**Rattus norvegicus Eif3e Eukaryotic translation initiation factor 3 subunit E**

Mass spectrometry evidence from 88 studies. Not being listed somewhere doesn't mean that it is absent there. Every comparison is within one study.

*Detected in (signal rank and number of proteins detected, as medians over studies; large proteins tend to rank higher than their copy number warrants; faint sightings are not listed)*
heart primordium — no. 260 of 7200 (1 study)
primitive heart tube — no. 320 of 7100 (1 study)
INS-1 832/13 cells — no. 320 of 3200 (1 study)
RCS cells — no. 330 of 3400 (1 study)
spermatids — no. 430 of 4200 (1 study)
oligodendrocyte precursor cells — no. 400 of 3400 (1 study)
spermatocytes — no. 510 of 4300 (1 study)
Sertoli cells — no. 520 of 4400 (1 study)
astrocytes — no. 480 of 3700 (1 study)
cultured neuronal cells — no. 690 of 6300 (1 study)
cardiac fibroblasts — no. 500 of 2800 (1 study)
INS-1E cells — no. 760 of 6300 (2 studies, 730 to 780)
prostate — no. 630 of 3900 (1 study)
NR8383 cells — no. 640 of 3700 (2 studies)
biotube graft — no. 420 of 1600 (1 study)
thymus — no. 680 of 3800 (1 study)
skin — no. 320 of 780 (1 study)
neurointermediate lobe of pituitary — no. 1000 of 7400 (2 studies, 900 to 1100)
glomerulus — no. 940 of 6200 (1 study)
PC12 cells — no. 760 of 3600 (3 studies, 290 to 800)
C6 cells — no. 480 of 1300 (1 study)
lung — no. 970 of 5100 (3 studies, 920 to 1500)
cardiomyocyte-neuron co-culture — no. 700 of 2500 (1 study)
lateral septum — no. 890 of 3800 (1 study)
cardiomyocytes — no. 860 of 3500 (4 studies, 570 to 1300)
ovary — no. 760 of 2400 (1 study)
kidney tubules — no. 1200 of 5900 (1 study)
heart ventricle — no. 730 of 2100 (1 study)
INS-1 cells — no. 1200 of 5000 (1 study)
spleen — no. 910 of 2600 (1 study)
cortical neurons — no. 1300 of 4700 (1 study)
NR8383 macrophages — no. 710 of 1300 (1 study)
submandibular gland — no. 1300 of 4700 (1 study)
testis — no. 1100 of 3000 (4 studies, 790 to 1500)
heart — no. 1400 of 4400 (7 studies, 1200 to 1900)
kidney — no. 1600 of 5100 (5 studies, 1200 to 1900)
frontal cortex — no. 1700 of 5800 (2 studies, 1100 to 2200)
skeletal muscle — no. 1100 of 2600 (2 studies, 980 to 1300)
liver — no. 1300 of 3300 (10 studies, middle half 1100 to 1400)
bone marrow mesenchymal stromal cells — no. 2000 of 7300 (1 study)
blood — no. 860 of 1400 (1 study)
brain — no. 1300 of 3200 (7 studies, 740 to 2100)
heart left ventricle — no. 1400 of 3300 (4 studies, 940 to 1500)
medial amygdala — no. 1600 of 4500 (1 study)
primary hepatocytes — no. 1200 of 2200 (1 study)
atrial cardiomyocytes — no. 1700 of 4400 (1 study)
spinal cord — no. 1900 of 5500 (4 studies, 1200 to 4100)
trigeminal ganglion — no. 1800 of 4800 (1 study)
hippocampus — no. 1900 of 4600 (8 studies, middle half 1700 to 2000)
nucleus accumbens — no. 2300 of 5900 (2 studies, 2200 to 2300)
neocortex — no. 1900 of 3300 (1 study)
medial prefrontal cortex — no. 2600 of 4500 (1 study)
cerebellum molecular layer — no. 3000 of 5100 (1 study)
cerebellar white matter — no. 3200 of 4900 (1 study)

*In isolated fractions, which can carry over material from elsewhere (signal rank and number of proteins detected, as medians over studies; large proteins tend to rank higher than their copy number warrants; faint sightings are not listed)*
INS-1E cells, membranes — no. 480 of 9300 (1 study)
PC12 cells, culture medium — no. 390 of 1900 (1 study)
INS-1E cells, cytoplasm — no. 780 of 6800 (1 study)
L6 myoblasts, membranes — no. 780 of 6200 (1 study)
INS-1E cells, nucleus — no. 990 of 9300 (1 study)
cultured neurons, membranes — no. 690 of 2300 (1 study)
liver, microsomes — no. 1500 of 5400 (1 study)

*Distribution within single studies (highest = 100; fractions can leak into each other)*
testis 100, lung 65, spleen 62, liver 59, down to heart 32

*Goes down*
rat RCS chondrosarcoma cells | Torin1 vs untreated, wild type | 1.5-fold (n=4)

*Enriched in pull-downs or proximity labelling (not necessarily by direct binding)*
anti-AKAP2 immunoprecipitations from primary rat cardiac fibroblasts | AKAP2 immunoprecipitation vs control IgG | quantified only in AKAP2 IP (n=3)
streptavidin pull-downs from adult rat cardiomyocytes expressing Cavβ2b-V5-APEX2, treated with biotin-phenol | biotinylated (+H2O2) vs non-activated (-H2O2) Cavβ2b-APEX2 pull-down | quantified only in with H2O2 (n=3)

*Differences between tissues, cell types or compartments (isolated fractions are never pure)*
femoral bone tissue of rats | defect callus with scaffold vs contralateral bone, diabetic rats, 21 days | 1.8-fold lower (n=4)
Rattus norvegicus | skeletal muscle vs liver, both fresh frozen | 1.8-fold lower (n=4)